## Equus caballus AGFG1 (ArfGAP with FG repeats 1)

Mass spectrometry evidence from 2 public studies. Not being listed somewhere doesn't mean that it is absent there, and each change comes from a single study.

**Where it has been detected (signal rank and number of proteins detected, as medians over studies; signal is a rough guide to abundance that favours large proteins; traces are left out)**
* myofibroblasts  rank 1600 of 3200 (1 study)
* left ventricle  rank 3000 of 4500 (1 study)
* left atrium  rank 3000 of 4500 (1 study)
* right ventricle  rank 3100 of 4600 (1 study)